Title: Adhesion G protein-coupled receptor B1 (ADGRB1) in Homo sapiens [O14514]

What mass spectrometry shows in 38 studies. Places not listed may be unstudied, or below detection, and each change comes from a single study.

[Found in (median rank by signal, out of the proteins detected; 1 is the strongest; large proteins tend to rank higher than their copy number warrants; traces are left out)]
- epithelial cells [no. 360 of 2900 (1 study)]
- cerebrospinal fluid [no. 670 of 1100 (8 studies, middle half 560 to 730)]
- CA1 region of hippocampus [no. 1500 of 5300 (1 study)]
- prefrontal cortex [no. 3000 of 8500 (1 study)]
- hippocampus [no. 2500 of 5300 (1 study)]
- hippocampal graft (Homo sapiens with Mus musculus) [no. 3600 of 7600 (1 study)]
- heart left ventricle [no. 3000 of 5500 (1 study)]
- cerebral cortex [no. 3300 of 6200 (2 studies, 2500 to 4100)]
- white matter [no. 3600 of 6900 (1 study)]
- iPSC-derived neural cells [no. 4000 of 8300 (1 study)]
- entorhinal cortex [no. 3100 of 4800 (1 study)]
- brain [no. 3500 of 5100 (3 studies, 480 to 4000)]
- LGG275 astrocytoma cells [no. 3700 of 5300 (1 study)]
- Mast97 cells [no. 4800 of 8700 (1 study)]
- induced pluripotent stem cells [no. 4800 of 8800 (2 studies, 3700 to 5900)]
- midbrain organoids [no. 4100 of 6300 (1 study)]
- SH-SY5Y cells [no. 4800 of 7900 (2 studies, 4700 to 4900)]
- KCNR cells [no. 5600 of 8700 (1 study)]
- COR-L24 cells [no. 5600 of 8500 (1 study)]

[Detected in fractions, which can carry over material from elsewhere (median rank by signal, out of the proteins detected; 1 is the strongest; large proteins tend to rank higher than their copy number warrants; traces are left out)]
- angular gyrus, sarkosyl-insoluble fraction [no. 1500 of 7500 (1 study)]

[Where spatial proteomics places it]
- plasma membrane [U2OS cells, iNeurons]

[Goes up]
- cortical organoids (IDMA medium) vs undifferentiated iPSCs — 10-week cortical organoids differentiated from human induced pluripotent stem cells vs human induced pluripotent stem cells (UCLiOO017-A-1 line) — quantified only in IDMA organoid (n=3)
- day 7 of neuronal induction vs undifferentiated iPSCs — human iPSC-derived cells carrying doxycycline-inducible NGN2, cultured feeder-free — quantified only in Day 7 neurons (n=3)
- day 14 of neuronal induction vs undifferentiated iPSCs — human iPSC-derived cells carrying doxycycline-inducible NGN2, cultured feeder-free — quantified only in Day 14 neurons (n=3)
- day 17 of differentiation vs day 0 — human induced pluripotent stem cells differentiated into keratinocytes in culture — 2.2x (n=5)
- day 8 vs day 0 of neuronal induction, 2D culture — human ReNcell neural stem cells differentiated into neurons — 1.7x (n=2)
- day 18 vs day 0 of neuronal induction, 2D culture — human ReNcell neural stem cells differentiated into neurons — 2.4x (n=2)
- H2O2 (20 min) vs untreated — chromatin fraction of human U2OS cells — 1.8x (n=4)

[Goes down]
- day 1 vs day 0 of neuronal differentiation — H9 human embryonic stem cells differentiating into induced neurons by NGN2 induction — 1.9x (n=2)
- day 2 vs day 0 of neuronal differentiation — H9 human embryonic stem cells differentiating into induced neurons by NGN2 induction — 4.5x (n=2)
- day 4 vs day 0 of neuronal differentiation — H9 human embryonic stem cells differentiating into induced neurons by NGN2 induction — 7x (n=2)
- day 6 vs day 0 of neuronal differentiation — H9 human embryonic stem cells differentiating into induced neurons by NGN2 induction — 11x (n=2); this study has 3 more such comparisons
- day 18 vs day 0 of neuronal induction, 3D culture — human ReNcell neural stem cells differentiated into neurons — 1.5x (n=2)

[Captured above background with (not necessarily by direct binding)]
- EPHB6-BirA*-FLAG pull-down vs YFP-BirA*-FLAG control — streptavidin pull-downs from human Flp-In T-REx HEK293 cells expressing BirA* fusion proteins, treated with tetracycline and biotin — quantified only in EPHB6 bait (n=3)
- endocytosed biotinylated capture vs control capture, hypoxia — streptavidin pull-downs from patient-derived glioblastoma culture U3047MG — 4.3x (n=3)